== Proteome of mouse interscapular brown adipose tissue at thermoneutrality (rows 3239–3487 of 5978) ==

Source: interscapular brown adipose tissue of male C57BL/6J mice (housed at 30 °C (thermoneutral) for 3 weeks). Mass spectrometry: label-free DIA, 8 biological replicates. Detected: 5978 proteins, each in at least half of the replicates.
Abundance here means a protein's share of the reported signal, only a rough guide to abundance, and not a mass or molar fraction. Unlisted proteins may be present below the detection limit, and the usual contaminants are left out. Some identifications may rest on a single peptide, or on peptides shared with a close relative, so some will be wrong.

3239. Ybx3 Y-box-binding protein 3 [12 ppm]
3240. Myof Myoferlin [12 ppm]
3241. Sts Steryl-sulfatase [12 ppm]
3242. Qsox1 Sulfhydryl oxidase 1 [12 ppm]
3243. Mybbp1a Myb-binding protein 1A [12 ppm]
3244. Lyplal1 Lysophospholipase-like protein 1 [12 ppm]
3245. Prkag1/Prkag2 5'-AMP-activated protein kinase subunit gamma-1 [12 ppm]
3246. Zranb2 Zinc finger Ran-binding domain-containing protein 2 [12 ppm]
3247. Pla2g15 Lysosomal phospholipase A and acyltransferase [12 ppm]
3248. Ubxn4 UBX domain-containing protein 4 [12 ppm]
3249. Cwc15 Spliceosome-associated protein CWC15 homolog [12 ppm]
3250. Plscr3 Phospholipid scramblase 3 [12 ppm]
3251. Celf1 CUGBP Elav-like family member 1 [12 ppm]
3252. Tm9sf3 Transmembrane 9 superfamily member 3 [12 ppm]
3253. Masp2 Mannan-binding lectin serine protease 2 [12 ppm]
3254. Mia3 Transport and Golgi organization protein 1 homolog [12 ppm]
3255. Npc1 NPC intracellular cholesterol transporter 1 [12 ppm]
3256. Ckap5 Cytoskeleton-associated protein 5 [12 ppm]
3257. Tmem182 Transmembrane protein 182 [12 ppm]
3258. Tsg101 Tumor susceptibility gene 101 protein [12 ppm]
3259. U2surp U2 snRNP-associated SURP motif-containing protein [12 ppm]
3260. Galns N-acetylgalactosamine-6-sulfatase [12 ppm]
3261. Diaph2 Protein diaphanous homolog 2 [12 ppm]
3262. Stau1 Double-stranded RNA-binding protein Staufen homolog 1 [12 ppm]
3263. Ube2g2 Ubiquitin-conjugating enzyme E2 G2 [12 ppm]
3264. Rab22a Ras-related protein Rab-22A [12 ppm]
3265. Adcy6 Adenylate cyclase type 6 [12 ppm]
3266. Stx18 Syntaxin-18 [12 ppm]
3267. Ntrk3 NT-3 growth factor receptor [12 ppm]
3268. Sp100 Nuclear autoantigen Sp-100 [12 ppm]
3269. Gbp3 Guanylate-binding protein 3 [12 ppm]
3270. Jcad Junctional cadherin 5-associated protein [12 ppm]
3271. Rbm10 RNA-binding protein 10 [12 ppm]
3272. Lipg Endothelial lipase [12 ppm]
3273. Bpnt2 Golgi-resident adenosine 3',5'-bisphosphate 3'-phosphatase [12 ppm]
3274. Eif4ebp2 Eukaryotic translation initiation factor 4E-binding protein 2 [12 ppm]
3275. Mboat7 Membrane-bound acylglycerophosphatidylinositol O-acyltransferase MBOAT7 [12 ppm]
3276. Cul2 Cullin-2 [12 ppm]
3277. Syf2 Pre-mRNA-splicing factor SYF2 [12 ppm]
3278. Tpd52l1 Tumor protein D53 [12 ppm]
3279. Fermt3 Fermitin family homolog 3 [12 ppm]
3280. Sh2b2 SH2B adapter protein 2 [12 ppm]
3281. Map1lc3b Microtubule-associated protein 1 light chain 3 beta [12 ppm]
3282. Lama5 Laminin subunit alpha-5 [11 ppm]
3283. Lclat1 Lysocardiolipin acyltransferase 1 [11 ppm, seen in 7 of 8]
3284. Gucy1b1 Guanylate cyclase soluble subunit beta-1 [11 ppm]
3285. Lhpp Phospholysine phosphohistidine inorganic pyrophosphate phosphatase [11 ppm]
3286. Svs4 Seminal vesicle secretory protein 4 [11 ppm, seen in 5 of 8]
3287. Zc3h11a Zinc finger CCCH domain-containing protein 11A [11 ppm]
3288. Nnmt Nicotinamide N-methyltransferase [11 ppm]
3289. Wasl Actin nucleation-promoting factor WASL [11 ppm]
3290. Smpdl3a Cyclic GMP-AMP phosphodiesterase SMPDL3A [11 ppm]
3291. Fkbp10 Peptidyl-prolyl cis-trans isomerase FKBP10 [11 ppm]
3292. Hsd17b11 Estradiol 17-beta-dehydrogenase 11 [11 ppm]
3293. Sf3b6 Splicing factor 3B subunit 6 [11 ppm]
3294. Mfn1 Mitofusin-1 [11 ppm]
3295. Mrps12 Small ribosomal subunit protein uS12m [11 ppm]
3296. Smdt1 Essential MCU regulator, mitochondrial [11 ppm]
3297. Folr2 Folate receptor beta [11 ppm]
3298. Ybx2 Y-box-binding protein 2 [11 ppm]
3299. Pde6d Retinal rod rhodopsin-sensitive cGMP 3',5'-cyclic phosphodiesterase subunit delta [11 ppm, seen in 7 of 8]
3300. Gk5 Glycerol kinase 5 [11 ppm, seen in 7 of 8]
3301. Cdc42bpb Serine/threonine-protein kinase MRCK beta [11 ppm]
3302. Rraga Ras-related GTP-binding protein A [11 ppm]
3303. Gatd1 Glutamine amidotransferase-like class 1 domain-containing protein 1 [11 ppm]
3304. Eri3 ERI1 exoribonuclease 3 [11 ppm]
3305. Amfr E3 ubiquitin-protein ligase AMFR [11 ppm]
3306. Znf512 Zinc finger protein 512 [11 ppm, seen in 5 of 8]
3307. Lsm1 U6 snRNA-associated Sm-like protein LSm1 [11 ppm]
3308. Jam2 Junctional adhesion molecule B [11 ppm]
3309. Uba6 Ubiquitin-like modifier-activating enzyme 6 [11 ppm]
3310. Ebp 3-beta-hydroxysteroid-Delta(8),Delta(7)-isomerase [11 ppm]
3311. Rp2 Protein XRP2 [11 ppm]
3312. Gpx8 Probable glutathione peroxidase 8 [11 ppm]
3313. Ufsp2 Ufm1-specific protease 2 [11 ppm]
3314. Htatsf1 17S U2 SnRNP complex component HTATSF1 [11 ppm]
3315. Syngr2 Synaptogyrin-2 [11 ppm, seen in 7 of 8]
3316. Smarce1 SWI/SNF-related matrix-associated actin-dependent regulator of chromatin subfamily E member 1 [11 ppm]
3317. C1qtnf9 Complement C1q and tumor necrosis factor-related protein 9 [11 ppm]
3318. Ppp6r1 Serine/threonine-protein phosphatase 6 regulatory subunit 1 [11 ppm]
3319. Bag2 BAG family molecular chaperone regulator 2 [11 ppm]
3320. Gltp Glycolipid transfer protein [11 ppm]
3321. Hsdl1 Inactive hydroxysteroid dehydrogenase-like protein 1 [11 ppm]
3322. Copz2 Coatomer subunit zeta-2 [11 ppm]
3323. Casp8 Caspase-8 [11 ppm]
3324. Lmf1 Lipase maturation factor 1 [11 ppm]
3325. Thoc7 THO complex subunit 7 homolog [11 ppm]
3326. Susd2 Sushi domain-containing protein 2 [11 ppm]
3327. Cox16 Cytochrome c oxidase assembly protein COX16 homolog, mitochondrial [11 ppm]
3328. Hspbp1 Hsp70-binding protein 1 [11 ppm]
3329. Fbln1 Fibulin-1 [11 ppm]
3330. Nrbf2 Nuclear receptor-binding factor 2 [11 ppm]
3331. Abhd12 Lysophosphatidylserine lipase ABHD12 [11 ppm]
3332. Nars2 Asparaginyl-tRNA synthetase [11 ppm]
3333. Yap1 Transcriptional coactivator YAP1 [11 ppm]
3334. Osbpl11/Osbpl10 Oxysterol-binding protein-related protein 11 [11 ppm]
3335. Banp Protein BANP [11 ppm, seen in 6 of 8]
3336. Podn Podocan [11 ppm]
3337. Inpp5a Inositol polyphosphate-5-phosphatase A [11 ppm]
3338. Praf2 PRA1 family protein 2 [11 ppm]
3339. Ccdc50 Coiled-coil domain-containing protein 50 [11 ppm]
3340. Amy1 Alpha-amylase 1 [11 ppm]
3341. Vti1a Vesicle transport through interaction with t-SNAREs homolog 1A [11 ppm]
3342. Luc7l3 Luc7-like protein 3 [11 ppm]
3343. Ctps2 CTP synthase 2 [11 ppm]
3344. Rab34 Ras-related protein Rab-34 [11 ppm]
3345. Nde1/Ndel1 Nuclear distribution protein nudE homolog 1 [11 ppm]
3346. Trappc4 Trafficking protein particle complex subunit 4 [11 ppm]
3347. Tra2a Transformer-2 protein homolog alpha [11 ppm]
3348. Snrpb2 U2 small nuclear ribonucleoprotein B'' [11 ppm]
3349. Acsm5 Acyl-coenzyme A synthetase ACSM5, mitochondrial [11 ppm]
3350. Mindy1 Ubiquitin carboxyl-terminal hydrolase MINDY-1 [11 ppm]
3351. Plgrkt Plasminogen receptor (KT) [11 ppm, seen in 7 of 8]
3352. Selenof Selenoprotein F [11 ppm]
3353. Rabggtb Geranylgeranyl transferase type-2 subunit beta [11 ppm, seen in 7 of 8]
3354. Ddx19a ATP-dependent RNA helicase DDX19A [11 ppm]
3355. Fbp2 Fructose-1,6-bisphosphatase isozyme 2 [11 ppm]
3356. Plekhf1 Pleckstrin homology domain-containing family F member 1 [11 ppm]
3357. Itgb2 Integrin beta-2 [11 ppm]
3358. Gngt2 Guanine nucleotide-binding protein G(I)/G(S)/G(O) subunit gamma-T2 [11 ppm]
3359. Optn Optineurin [11 ppm]
3360. Rbms2/Rbms1 RNA-binding motif, single-stranded-interacting protein 2 [11 ppm]
3361. Ubap1 Ubiquitin-associated protein 1 [11 ppm]
3362. Pcolce Procollagen C-endopeptidase enhancer 1 [11 ppm]
3363. Q9CWB7 Glutaredoxin-like protein C5orf63 homolog [11 ppm]
3364. Tial1 Nucleolysin TIAR [11 ppm]
3365. Smarcb1 SWI/SNF-related matrix-associated actin-dependent regulator of chromatin subfamily B member 1 [11 ppm]
3366. Chid1 Chitinase domain-containing protein 1 [11 ppm, seen in 7 of 8]
3367. Prpsap1 Phosphoribosyl pyrophosphate synthase-associated protein 1 [11 ppm]
3368. Coq8b Atypical kinase COQ8B, mitochondrial [11 ppm]
3369. Bcl2l1 Bcl-2-like protein 1 [11 ppm]
3370. Txlng Gamma-taxilin [11 ppm]
3371. Smoc1 SPARC-related modular calcium-binding protein 1 [11 ppm]
3372. Naa38 N-alpha-acetyltransferase 38, NatC auxiliary subunit [11 ppm, seen in 7 of 8]
3373. Usp4 Ubiquitin carboxyl-terminal hydrolase 4 [11 ppm]
3374. Dhx30 ATP-dependent RNA helicase DHX30 [11 ppm]
3375. Cpb2 Carboxypeptidase B2 [11 ppm]
3376. Drg1 Developmentally-regulated GTP-binding protein 1 [11 ppm]
3377. Map7d1 MAP7 domain-containing protein 1 [11 ppm]
3378. Tbce Tubulin-specific chaperone E [11 ppm]
3379. Golga3 Golgin subfamily A member 3 [11 ppm]
3380. Zc3hav1 Zinc finger CCCH-type antiviral protein 1 [11 ppm, seen in 7 of 8]
3381. Casp3 Caspase-3 [11 ppm]
3382. Pik3r1 Phosphatidylinositol 3-kinase regulatory subunit alpha [11 ppm]
3383. Il16 Pro-interleukin-16 [11 ppm]
3384. Chmp2b Charged multivesicular body protein 2b [11 ppm]
3385. Tbcc Tubulin-specific chaperone C [11 ppm]
3386. Apob Apolipoprotein B-100 [11 ppm]
3387. Ada Adenosine deaminase [11 ppm]
3388. Ptdss2 Phosphatidylserine synthase 2 [11 ppm, seen in 6 of 8]
3389. Tmem135 Transmembrane protein 135 [11 ppm, seen in 7 of 8]
3390. Dnaja4 DnaJ homolog subfamily A member 4 [11 ppm]
3391. Ppl Periplakin [11 ppm, seen in 7 of 8]
3392. Chmp1b1 Charged multivesicular body protein 1B1 [11 ppm]
3393. Rab3gap1 Rab3 GTPase-activating protein catalytic subunit [11 ppm]
3394. Metap1d Methionine aminopeptidase 1D, mitochondrial [11 ppm]
3395. Sspn Sarcospan [11 ppm]
3396. Glyr1 Cytokine-like nuclear factor N-PAC [11 ppm]
3397. Plp2 Proteolipid protein 2 [11 ppm]
3398. Lmcd1 LIM and cysteine-rich domains protein 1 [11 ppm]
3399. Snrpc U1 small nuclear ribonucleoprotein C [11 ppm]
3400. Mmrn2 Multimerin-2 [11 ppm]
3401. Lemd2 LEM domain-containing protein 2 [11 ppm]
3402. Mfge8 Lactadherin [11 ppm]
3403. Ube2g1 Ubiquitin-conjugating enzyme E2 G1 [11 ppm]
3404. Sqstm1 Sequestosome-1 [11 ppm]
3405. Sorcs2 VPS10 domain-containing receptor SorCS2 [11 ppm]
3406. Mta2 Metastasis-associated protein MTA2 [11 ppm]
3407. Cdk17 Cyclin-dependent kinase 17 [11 ppm, seen in 7 of 8]
3408. Yipf4 Protein YIPF4 [11 ppm]
3409. Trim3 Tripartite motif-containing protein 3 [11 ppm]
3410. Cdipt CDP-diacylglycerol--inositol 3-phosphatidyltransferase [11 ppm]
3411. Exoc2 Exocyst complex component 2 [11 ppm]
3412. Ddx21 Nucleolar RNA helicase 2 [11 ppm]
3413. Dmac2 Distal membrane-arm assembly complex protein 2 [10 ppm]
3414. Sigmar1 Sigma non-opioid intracellular receptor 1 [10 ppm]
3415. Pde4a 3',5'-cyclic-AMP phosphodiesterase 4A [10 ppm]
3416. Phkb Phosphorylase b kinase regulatory subunit beta [10 ppm]
3417. Mpdz Multiple PDZ domain protein [10 ppm]
3418. Sil1 Nucleotide exchange factor SIL1 [10 ppm]
3419. Dcaf7 DDB1- and CUL4-associated factor 7 [10 ppm]
3420. Bora Protein aurora borealis [10 ppm]
3421. Rnf114 E3 ubiquitin-protein ligase RNF114 [10 ppm]
3422. Thnsl1 Threonine synthase-like 1 [10 ppm]
3423. Babam2 BRISC and BRCA1-A complex member 2 [10 ppm]
3424. Ufl1 E3 UFM1-protein ligase 1 [10 ppm]
3425. Ilvbl 2-hydroxyacyl-CoA lyase 2 [10 ppm, seen in 6 of 8]
3426. Mapkapk2 MAP kinase-activated protein kinase 2 [10 ppm]
3427. Rbp7 Retinoid-binding protein 7 [10 ppm]
3428. Nsun2 RNA cytosine C(5)-methyltransferase NSUN2 [10 ppm]
3429. Ergic3 Endoplasmic reticulum-Golgi intermediate compartment protein 3 [10 ppm]
3430. Ggps1 Geranylgeranyl pyrophosphate synthase [10 ppm]
3431. Strn4 Striatin-4 [10 ppm]
3432. Creb1 Cyclic AMP-responsive element-binding protein 1 [10 ppm]
3433. Srp68 Signal recognition particle subunit SRP68 [10 ppm]
3434. Igkv6-17 Immunoglobulin kappa chain variable 6-17 [10 ppm]
3435. Ifngr1 Interferon gamma receptor 1 [10 ppm]
3436. Luc7l2 Putative RNA-binding protein Luc7-like 2 [10 ppm]
3437. Slfn5 Schlafen family member 5 [10 ppm]
3438. Phyhip Phytanoyl-CoA hydroxylase-interacting protein [10 ppm, seen in 7 of 8]
3439. Serpina10 Protein Z-dependent protease inhibitor [10 ppm]
3440. Agfg1 Arf-GAP domain and FG repeat-containing protein 1 [10 ppm]
3441. Tgfb1i1 Transforming growth factor beta-1-induced transcript 1 protein [10 ppm]
3442. P4ha1 Prolyl 4-hydroxylase subunit alpha-1 [10 ppm]
3443. Arhgap18 Rho GTPase-activating protein 18 [10 ppm]
3444. Jag1 Protein jagged-1 [10 ppm, seen in 7 of 8]
3445. Dolk Dolichol kinase [10 ppm, seen in 7 of 8]
3446. Cnst Consortin [10 ppm]
3447. Prpf6 Pre-mRNA-processing factor 6 [10 ppm]
3448. Gamt Guanidinoacetate N-methyltransferase [10 ppm]
3449. Gatb Glutamyl-tRNA(Gln) amidotransferase subunit B, mitochondrial [10 ppm]
3450. Ranbp3 Ran-binding protein 3 [10 ppm]
3451. Sfr1 Swi5-dependent recombination DNA repair protein 1 homolog [10 ppm]
3452. Icam1 Intercellular adhesion molecule 1 [10 ppm]
3453. Fam114a1 Protein Noxp20 [10 ppm]
3454. Macf1 Microtubule-actin cross-linking factor 1, isoforms 6/7 [10 ppm]
3455. Fxr2 RNA-binding protein FXR2 [10 ppm]
3456. Cd99l2 CD99 antigen-like protein 2 [10 ppm]
3457. Ankrd40 Ankyrin repeat domain-containing protein 40 [10 ppm]
3458. Pdia5 Protein disulfide-isomerase A5 [10 ppm]
3459. Ppie Peptidyl-prolyl cis-trans isomerase E [10 ppm]
3460. Osgep tRNA N6-adenosine threonylcarbamoyltransferase [10 ppm]
3461. Nhlrc3 NHL repeat-containing protein 3 [10 ppm]
3462. Ciao2b Cytosolic iron-sulfur assembly component 2B [10 ppm]
3463. Ctbs Di-N-acetylchitobiase [10 ppm]
3464. Map6 Microtubule-associated protein 6 [10 ppm]
3465. Rgs7 Regulator of G-protein signaling 7 [10 ppm]
3466. Tk2 Thymidine kinase 2, mitochondrial [10 ppm]
3467. Bid BH3-interacting domain death agonist [10 ppm]
3468. Tnpo2 Transportin-2 [10 ppm]
3469. Ddx46 Probable ATP-dependent RNA helicase DDX46 [10 ppm]
3470. Dph5 Diphthine methyl ester synthase [10 ppm]
3471. Mpp7 MAGUK p55 subfamily member 7 [10 ppm]
3472. Dcun1d2 DCN1-like protein 2 [10 ppm]
3473. Nt5c3b 7-methylguanosine phosphate-specific 5'-nucleotidase [10 ppm]
3474. Nae1 NEDD8-activating enzyme E1 regulatory subunit [10 ppm]
3475. Ptbp3 Polypyrimidine tract-binding protein 3 [10 ppm]
3476. Slc12a2 Solute carrier family 12 member 2 [10 ppm]
3477. Vps28 Vacuolar protein sorting-associated protein 28 homolog [10 ppm]
3478. Nup50 Nuclear pore complex protein Nup50 [10 ppm]
3479. Arfgef2 Brefeldin A-inhibited guanine nucleotide-exchange protein 2 [10 ppm]
3480. Mtif3 Translation initiation factor IF-3, mitochondrial [10 ppm]
3481. Dab2ip Disabled homolog 2-interacting protein [10 ppm]
3482. Wipf1 WAS/WASL-interacting protein family member 1 [10 ppm]
3483. Rcc2 Protein RCC2 [10 ppm]
3484. Smtn Smoothelin [10 ppm]
3485. Tmem177 Transmembrane protein 177 [10 ppm, seen in 7 of 8]
3486. Tmem160 Transmembrane protein 160 [10 ppm]
3487. Setd3 Actin-histidine N-methyltransferase [10 ppm]